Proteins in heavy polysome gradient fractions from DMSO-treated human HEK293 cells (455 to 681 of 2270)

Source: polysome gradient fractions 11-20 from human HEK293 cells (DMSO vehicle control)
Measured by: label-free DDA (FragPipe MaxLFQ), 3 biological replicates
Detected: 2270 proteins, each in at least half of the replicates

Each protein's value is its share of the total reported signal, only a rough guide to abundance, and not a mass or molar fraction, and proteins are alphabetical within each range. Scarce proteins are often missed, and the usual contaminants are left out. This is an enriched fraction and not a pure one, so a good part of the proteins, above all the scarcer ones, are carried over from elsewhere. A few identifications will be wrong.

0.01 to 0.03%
gene name,accession,protein,annotated in
ABCD3,P28288,ATP-binding cassette sub-family D member 3,peroxisome
ACAT1,P24752,"Acetyl-CoA acetyltransferase, mitochondrial",mitochondrion
ACTG1,P63261,"Actin, cytoplasmic 2",cytoplasm and cytoskeleton
ACTL6A,O96019,Actin-like protein 6A,nucleus
ADAR,P55265,Double-stranded RNA-specific adenosine deaminase,cytoplasm and nucleus
AHSA1,O95433,Activator of 90 kDa heat shock protein ATPase homolog 1,cytoplasm and cytosol
AIFM1,O95831,"Apoptosis-inducing factor 1, mitochondrial",mitochondrion and cytoplasm
AKAP17A,Q02040,A-kinase anchor protein 17A,nucleus
AKAP8L,Q9ULX6,A-kinase anchor protein 8-like,nucleus and pml body
ALDOA,P04075,Fructose-bisphosphate aldolase A,cytoplasm and myofibril
ALYREF,Q86V81,THO complex subunit 4,nucleus and cytoplasm
ANAPC7,Q9UJX3,Anaphase-promoting complex subunit 7,cytoplasm and cytoskeleton
AP3B1,O00203,AP-3 complex subunit beta-1,cytoplasmic vesicle and clathrin-coated vesicle membrane
APOOL,Q6UXV4,MICOS complex subunit MIC27,mitochondrion
ASCC3,Q8N3C0,Activating signal cointegrator 1 complex subunit 3,nucleus and cytoplasm
ATP2A2,P16615,Sarcoplasmic/endoplasmic reticulum calcium ATPase 2,endoplasmic reticulum and sarcoplasmic reticulum membrane
ATP5F1C,P36542,"ATP synthase F(1) complex subunit gamma, mitochondrial",mitochondrion
ATP6V1A,P38606,V-type proton ATPase catalytic subunit A,cytoplasm and cytosol
ATP6V1H,Q9UI12,V-type proton ATPase subunit H,cytoplasmic vesicle and clathrin-coated vesicle membrane
BCR,P11274,Breakpoint cluster region protein,postsynaptic density and cell projection
BOP1,Q14137,Ribosome biogenesis protein BOP1,nucleus and nucleolus
BRD2,P25440,Bromodomain-containing protein 2,nucleus and chromosome
BUB3,O43684,Mitotic checkpoint protein BUB3,nucleus and chromosome
CCDC138,Q96M89,Coiled-coil domain-containing protein 138,
CCDC77,Q9BR77,Coiled-coil domain-containing protein 77,
CCT7,Q99832,T-complex protein 1 subunit eta,cytoplasm
CD2BP2,O95400,CD2 antigen cytoplasmic tail-binding protein 2,cytoplasm and nucleus
CDC5L,Q99459,Cell division cycle 5-like protein,nucleus and cytoplasm
CDKN2AIP,Q9NXV6,CDKN2A-interacting protein,nucleus and nucleoplasm
CEP78,Q5JTW2,Centrosomal protein of 78 kDa,cytoplasm and cytoskeleton
CERS2,Q96G23,Ceramide synthase 2,endoplasmic reticulum
CHCHD3,Q9NX63,MICOS complex subunit MIC19,mitochondrion and cytoplasm
CHD2,O14647,Chromodomain-helicase-DNA-binding protein 2,nucleus
CHTOP,Q9Y3Y2,Chromatin target of PRMT1 protein,nucleus and nucleolus
CKB,P12277,Creatine kinase B-type,cytoplasm and cytosol
CLN6,Q9NWW5,Ceroid-lipofuscinosis neuronal protein 6,endoplasmic reticulum
CLPTM1,O96005,Putative lipid scramblase CLPTM1,membrane
COPG2,Q9UBF2,Coatomer subunit gamma-2,cytoplasm and cytosol
COQ8A,Q8NI60,"Atypical kinase COQ8A, mitochondrial",mitochondrion
CRNKL1,Q9BZJ0,Crooked neck-like protein 1,nucleus
CTCF,P49711,Transcriptional repressor CTCF,nucleus and nucleoplasm
CYFIP1,Q7L576,Cytoplasmic FMR1-interacting protein 1,cytoplasm and perinuclear region
DDX1,Q92499,ATP-dependent RNA helicase DDX1,nucleus and cytoplasm
DDX23,Q9BUQ8,Probable ATP-dependent RNA helicase DDX23,nucleus and chromosome
DDX27,Q96GQ7,Probable ATP-dependent RNA helicase DDX27,nucleus and nucleolus
DDX41,Q9UJV9,Probable ATP-dependent RNA helicase DDX41,nucleus and cytoplasm
DDX47,Q9H0S4,Probable ATP-dependent RNA helicase DDX47,nucleus and nucleolus
DDX52,Q9Y2R4,Probable ATP-dependent RNA helicase DDX52,nucleus and nucleolus
DKC1,O60832,H/ACA ribonucleoprotein complex subunit DKC1,nucleus and nucleolus
DLAT,P10515,"Dihydrolipoyllysine-residue acetyltransferase component of pyruvate dehydrogenase complex, mitochondrial",mitochondrion
DMXL1,Q9Y485,DmX-like protein 1,
DNAJA2,O60884,DnaJ homolog subfamily A member 2,membrane
DNAJB6,O75190,DnaJ homolog subfamily B member 6,cytoplasm and perinuclear region
DNTTIP2,Q5QJE6,Deoxynucleotidyltransferase terminal-interacting protein 2,nucleus and nucleolus
DSG2,Q14126,Desmoglein-2,cell membrane and cell junction
DSP,P15924,Desmoplakin,cell junction and desmosome
DTNA,Q9Y4J8,Dystrobrevin alpha,cytoplasm and synapse
DUSP12,Q9UNI6,Dual specificity protein phosphatase 12,nucleus and cytoplasm
DYNC1LI1,Q9Y6G9,Cytoplasmic dynein 1 light intermediate chain 1,cytoplasm and chromosome
EEF1D,P29692,Elongation factor 1-delta,nucleus
EEF1E1,O43324,Eukaryotic translation elongation factor 1 epsilon-1,cytoplasm and cytosol
EEF1G,P26641,Elongation factor 1-gamma,
EHD4,Q9H223,EH domain-containing protein 4,early endosome membrane and recycling endosome membrane
EI24,O14681,Etoposide-induced protein 2.4 homolog,nucleus and cytoplasm
EIF2B5,Q13144,Translation initiation factor eIF2B subunit epsilon,cytoplasm and cytosol
EIF2S2,P20042,Eukaryotic translation initiation factor 2 subunit 2,cytoplasm and cytosol
EIF3C,Q99613,Eukaryotic translation initiation factor 3 subunit C,cytoplasm
EPN1,Q9Y6I3,Epsin-1,cytoplasm and cell membrane
EXOC7,Q9UPT5,Exocyst complex component 7,cytoplasm and cytosol
FABP5,Q01469,Fatty acid-binding protein 5,cytoplasm and nucleus
FANCI,Q9NVI1,Fanconi anemia group I protein,nucleus and cytoplasm
FHOD1,Q9Y613,FH1/FH2 domain-containing protein 1,cytoplasm and cytoskeleton
FTSJ3,Q8IY81,pre-rRNA 2'-O-ribose RNA methyltransferase FTSJ3,nucleus and nucleolus
FYTTD1,Q96QD9,UAP56-interacting factor,nucleus and nucleoplasm
G3BP1,Q13283,Ras GTPase-activating protein-binding protein 1,cytoplasm and cytosol
GATAD2A,Q86YP4,Transcriptional repressor p66-alpha,nucleus and chromosome
GNL3L,Q9NVN8,Guanine nucleotide-binding protein-like 3-like protein,nucleus and nucleolus
GPATCH8,Q9UKJ3,G patch domain-containing protein 8,
HCFC1,P51610,Host cell factor 1,cytoplasm and nucleus
HEATR1,Q9H583,HEAT repeat-containing protein 1,nucleus and nucleolus
HEATR6,Q6AI08,HEAT repeat-containing protein 6,
HERC5,Q9UII4,E3 ISG15--protein ligase HERC5,cytoplasm and perinuclear region
HIP1,O00291,Huntingtin-interacting protein 1,cytoplasm and nucleus
HIP1R,O75146,Huntingtin-interacting protein 1-related protein,cytoplasm and perinuclear region
HNRNPA1,P09651,Heterogeneous nuclear ribonucleoprotein A1,nucleus and cytoplasm
HNRNPK,P61978,Heterogeneous nuclear ribonucleoprotein K,cytoplasm and nucleus
HSP90AA1,P07900,Heat shock protein HSP 90-alpha,nucleus and cytoplasm
ILF2,Q12905,Interleukin enhancer-binding factor 2,nucleus and nucleolus
ILVBL,A1L0T0,2-hydroxyacyl-CoA lyase 2,endoplasmic reticulum
INTS1,Q8N201,Integrator complex subunit 1,nucleus
IQGAP1,P46940,Ras GTPase-activating-like protein IQGAP1,cell membrane and nucleus
IRAK1,P51617,Interleukin-1 receptor-associated kinase 1,cytoplasm and nucleus
KHDRBS1,Q07666,"KH domain-containing, RNA-binding, signal transduction-associated protein 1",nucleus and cytoplasm
KMT2A,Q03164,Histone-lysine N-methyltransferase 2A,nucleus
KPNB1,Q14974,Importin subunit beta-1,cytoplasm and nucleus
KTN1,Q86UP2,Kinectin,endoplasmic reticulum
LARP4,Q71RC2,La-related protein 4,cytoplasm and stress granule
LMNB1,P20700,Lamin-B1,nucleus
MACO1,Q8N5G2,Macoilin,nucleus and cell projection
MAPRE2,Q15555,Microtubule-associated protein RP/EB family member 2,cytoplasm and cytoskeleton
MARCKS,P29966,Myristoylated alanine-rich C-kinase substrate,cell membrane and cytoplasm
MIB1,Q86YT6,E3 ubiquitin-protein ligase MIB1,cytoplasm and cytoskeleton
MRM3,Q9HC36,"rRNA methyltransferase 3, mitochondrial",mitochondrion
MRPL12,P52815,Large ribosomal subunit protein bL12m,mitochondrion
MRPL14,Q6P1L8,Large ribosomal subunit protein uL14m,mitochondrion
MRPL16,Q9NX20,Large ribosomal subunit protein uL16m,mitochondrion
MRPL27,Q9P0M9,Large ribosomal subunit protein bL27m,mitochondrion
MRPL39,Q9NYK5,Large ribosomal subunit protein mL39,mitochondrion
MRPS2,Q9Y399,Small ribosomal subunit protein uS2m,mitochondrion
MRPS25,P82663,Small ribosomal subunit protein mS25,mitochondrion
MRPS30,Q9NP92,Large ribosomal subunit protein mL65,mitochondrion
MRPS9,P82933,Small ribosomal subunit protein uS9m,mitochondrion
MTOR,P42345,Serine/threonine-protein kinase mTOR,lysosome and endoplasmic reticulum
MYCBP2,O75592,E3 ubiquitin-protein ligase MYCBP2,nucleus and cell projection
MYH9,P35579,Myosin-9,cytoplasm and cytoskeleton
MYO1C,O00159,Unconventional myosin-Ic,cytoplasm and nucleus
MYO5A,Q9Y4I1,Unconventional myosin-Va,
NACA,E9PAV3,"Nascent polypeptide-associated complex subunit alpha, muscle-specific form",cytoplasm and nucleus
NASP,P49321,Nuclear autoantigenic sperm protein,cytoplasm and nucleus
NCAPD3,P42695,Condensin-2 complex subunit D3,nucleus
NCAPH,Q15003,Condensin complex subunit 2,nucleus and cytoplasm
NDUFA12,Q9UI09,NADH dehydrogenase [ubiquinone] 1 alpha subcomplex subunit 12,mitochondrion
NDUFS1,P28331,"NADH-ubiquinone oxidoreductase 75 kDa subunit, mitochondrial",mitochondrion
NOC3L,Q8WTT2,Nucleolar complex protein 3 homolog,nucleus and nucleolus
NOL9,Q5SY16,Polynucleotide 5'-hydroxyl-kinase NOL9,nucleus and nucleolus
NOP58,Q9Y2X3,Nucleolar protein 58,nucleus and nucleolus
NOP9,Q86U38,Nucleolar protein 9,
NR2F1,P10589,COUP transcription factor 1,nucleus
NUP133,Q8WUM0,Nuclear pore complex protein Nup133,nucleus and nuclear pore complex
NUP188,Q5SRE5,Nucleoporin NUP188,nucleus and nuclear pore complex
NUP62,P37198,Nuclear pore glycoprotein p62,nucleus and nuclear pore complex
NUP98,P52948,Nuclear pore complex protein Nup98-Nup96,nucleus and nuclear pore complex
OPA1,O60313,"Dynamin-like GTPase OPA1, mitochondrial",mitochondrion
OXA1L,Q15070,Mitochondrial inner membrane protein OXA1L,mitochondrion
PAICS,P22234,Bifunctional phosphoribosylaminoimidazole carboxylase/phosphoribosylaminoimidazole succinocarboxamide synthetase,
PDIA3,P30101,Protein disulfide-isomerase A3,endoplasmic reticulum and melanosome
PES1,O00541,Pescadillo homolog,nucleus and nucleolus
PHF8,Q9UPP1,Histone lysine demethylase PHF8,nucleus and nucleolus
PKP2,Q99959,Plakophilin-2,nucleus and cell junction
PNPLA6,Q8IY17,Patatin-like phospholipase domain-containing protein 6,endoplasmic reticulum
PODXL2,Q9NZ53,Podocalyxin-like protein 2,membrane
POGZ,Q7Z3K3,Pogo transposable element with ZNF domain,nucleus and chromosome
POLA1,P09884,DNA polymerase alpha catalytic subunit,nucleus and cytoplasm
POM121,Q96HA1,Nuclear envelope pore membrane protein POM 121,nucleus and nuclear pore complex
PPAN,Q9NQ55,Suppressor of SWI4 1 homolog,nucleus and nucleolus
PPIE,Q9UNP9,Peptidyl-prolyl cis-trans isomerase E,nucleus
PRRC2B,Q5JSZ5,Protein PRRC2B,
PSMC5,P62195,26S proteasome regulatory subunit 8,cytoplasm and nucleus
PSMD1,Q99460,26S proteasome non-ATPase regulatory subunit 1,
PSMD2,Q13200,26S proteasome non-ATPase regulatory subunit 2,
PSPC1,Q8WXF1,Paraspeckle component 1,nucleus and nucleolus
PTCD3,Q96EY7,Small ribosomal subunit protein mS39,mitochondrion
PWP1,Q13610,Periodic tryptophan protein 1 homolog,nucleus and nucleolus
PYCR1,P32322,"Pyrroline-5-carboxylate reductase 1, mitochondrial",mitochondrion
PYCR2,Q96C36,Pyrroline-5-carboxylate reductase 2,cytoplasm and mitochondrion
QARS1,P47897,Glutamine--tRNA ligase,cytoplasm and cytosol
RAF1,P04049,RAF proto-oncogene serine/threonine-protein kinase,cytoplasm and cell membrane
RBFOX2,O43251,RNA binding protein fox-1 homolog 2,nucleus and cytoplasm
RBM15B,Q8NDT2,Putative RNA-binding protein 15B,nucleus and nucleoplasm
RBM22,Q9NW64,Pre-mRNA-splicing factor RBM22,nucleus and cytoplasm
RIF1,Q5UIP0,Telomere-associated protein RIF1,nucleus and chromosome
RPL7L1,Q6DKI1,Ribosomal protein uL30-like,
RPN1,P04843,Dolichyl-diphosphooligosaccharide--protein glycosyltransferase subunit 1,endoplasmic reticulum and melanosome
RPRD1A,Q96P16,Regulation of nuclear pre-mRNA domain-containing protein 1A,nucleus
RRP12,Q5JTH9,RRP12-like protein,nucleus and nucleolus
RSBN1,Q5VWQ0,Lysine-specific demethylase 9,nucleus
RSBN1L,Q6PCB5,Lysine-specific demethylase RSBN1L,nucleus
RTCB,Q9Y3I0,RNA-splicing ligase RtcB homolog,nucleus and cytoplasm
SAMD1,Q6SPF0,Sterile alpha motif domain-containing protein 1,nucleus and chromosome
SARNP,P82979,SAP domain-containing ribonucleoprotein,nucleus
SDC3,O75056,Syndecan-3,cell membrane
SEC22B,O75396,Vesicle-trafficking protein SEC22b,endoplasmic reticulum and Golgi
SF3A1,Q15459,Splicing factor 3A subunit 1,nucleus
SF3B3,Q15393,Splicing factor 3B subunit 3,nucleus
SLC1A5,Q15758,Neutral amino acid transporter B(0),cell membrane and melanosome
SLC25A13,Q9UJS0,"Electrogenic aspartate/glutamate antiporter SLC25A13, mitochondrial",mitochondrion
SLC25A24,Q6NUK1,Mitochondrial adenyl nucleotide antiporter SLC25A24,mitochondrion
SLC25A4,P12235,ADP/ATP translocase 1,mitochondrion and membrane
SLC35E1,Q96K37,Solute carrier family 35 member E1,membrane
SMARCB1,Q12824,SWI/SNF-related matrix-associated actin-dependent regulator of chromatin subfamily B member 1,nucleus
SNRPA1,P09661,U2 small nuclear ribonucleoprotein A',nucleus
SNRPD1,P62314,Small nuclear ribonucleoprotein Sm D1,cytoplasm and cytosol
SNW1,Q13573,SNW domain-containing protein 1,nucleus
SNX2,O60749,Sorting nexin-2,early endosome membrane and cell projection
SQSTM1,Q13501,Sequestosome-1,cytoplasmic vesicle and autophagosome
SRCAP,Q6ZRS2,Helicase SRCAP,nucleus
SRPRA,P08240,Signal recognition particle receptor subunit alpha,endoplasmic reticulum
SRPRB,Q9Y5M8,Signal recognition particle receptor subunit beta,endoplasmic reticulum
SRSF10,O75494,Serine/arginine-rich splicing factor 10,nucleus and cytoplasm
SURF4,O15260,Surfeit locus protein 4,endoplasmic reticulum and Golgi
TARBP2,Q15633,RISC-loading complex subunit TARBP2,cytoplasm and perinuclear region
TBC1D10B,Q4KMP7,TBC1 domain family member 10B,cytoplasm and cell membrane
TCOF1,Q13428,Treacle protein,nucleus and nucleolus
TERF2IP,Q9NYB0,Telomeric repeat-binding factor 2-interacting protein 1,nucleus and cytoplasm
TEX10,Q9NXF1,Testis-expressed protein 10,nucleus and nucleoplasm
TKT,P29401,Transketolase,
TMEM165,Q9HC07,Putative divalent cation/proton antiporter TMEM165,Golgi
TMEM263,Q8WUH6,Transmembrane protein 263,membrane
TMPO,P42166,"Lamina-associated polypeptide 2, isoform alpha",nucleus and chromosome
TOR1AIP1,Q5JTV8,Torsin-1A-interacting protein 1,nucleus
TPI1,P60174,Triosephosphate isomerase,cytoplasm
TRAM1,Q15629,Translocating chain-associated membrane protein 1,endoplasmic reticulum
TRDN,Q13061,Triadin,cell membrane and sarcoplasmic reticulum membrane
TRMT10C,Q7L0Y3,tRNA methyltransferase 10 homolog C,mitochondrion
TSC2,P49815,Tuberin,lysosome and cytoplasm
TSPYL1,Q9H0U9,Testis-specific Y-encoded-like protein 1,nucleus and nucleolus
TSR1,Q2NL82,Pre-rRNA-processing protein TSR1 homolog,nucleus and nucleolus
TTC28,Q96AY4,Tetratricopeptide repeat protein 28,cytoplasm and cytoskeleton
TTK,P33981,Dual specificity protein kinase TTK,
TUBB2B,Q9BVA1,Tubulin beta-2B chain,cytoplasm and cytoskeleton
TUBG1,P23258,Tubulin gamma-1 chain,cytoplasm and cytoskeleton
UBR4,Q5T4S7,E3 ubiquitin-protein ligase UBR4,cytoplasm and cytoskeleton
VCP,P55072,Transitional endoplasmic reticulum ATPase,cytoplasm and cytosol
XPO7,Q9UIA9,Exportin-7,cytoplasm and nucleus
YARS1,P54577,"Tyrosine--tRNA ligase, cytoplasmic",cytoplasm and nucleus
YTHDF2,Q9Y5A9,YTH domain-containing family protein 2,cytoplasm and cytosol
YWHAE,P62258,14-3-3 protein epsilon,nucleus and cytoplasm
YWHAZ,P63104,14-3-3 protein zeta/delta,cytoplasm and melanosome
ZBTB11,O95625,Zinc finger and BTB domain-containing protein 11,nucleus and nucleolus
ZC3HAV1,Q7Z2W4,Zinc finger CCCH-type antiviral protein 1,cytoplasm and nucleus
ZFC3H1,O60293,Zinc finger C3H1 domain-containing protein,nucleus
ZMYM4,Q5VZL5,Zinc finger MYM-type protein 4,
ZNF281,Q9Y2X9,Zinc finger protein 281,nucleus
ZNF638,Q14966,Zinc finger protein 638,nucleus
ZNF768,Q9H5H4,Zinc finger protein 768,nucleus and chromosome
ZNRD2,O60232,Protein ZNRD2,cytoplasm
ZW10,O43264,Centromere/kinetochore protein zw10 homolog,cytoplasm and endoplasmic reticulum